## PRPL15 Chloroplast ribosomal protein L15___(1 of 1) PTHR12934//PTHR12934:SF11 - 50S RIBOSOMAL PROTEIN L15 // 50S RIBOSOMAL PROTEIN L15, CHLOROPLASTIC, Chlamydomonas reinhardtii

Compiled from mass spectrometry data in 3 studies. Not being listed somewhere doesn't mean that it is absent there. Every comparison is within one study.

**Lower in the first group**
  0.2 M NaCl for 18 h vs time-matched control without added NaCl [cultures of Chlamydomonas reinhardtii low-starch strain CC-4325 sta1-1 grown in TAP medium]: 1.3x (n=2)

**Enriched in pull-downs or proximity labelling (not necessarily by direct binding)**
  HA-tagged uL5 pull-down (chloramphenicol) vs untagged control pull-down [anti-HA pull-downs from Chlamydomonas reinhardtii cells]: 15x (n=3)
  HA-tagged uS3 pull-down (chloramphenicol) vs wild-type untagged control pull-down [anti-HA pull-downs from Chlamydomonas reinhardtii cells]: 19x (n=3)

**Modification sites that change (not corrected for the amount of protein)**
  S38 phosphorylation (CHLRE_14g612450v5): high light for 24 h vs normal light [Chlamydomonas reinhardtii cells grown photoautotrophically in TP medium (strains CC-124, CC-125 and CC-4375 IFT46::YFP)]: 2.4x lower (n=12)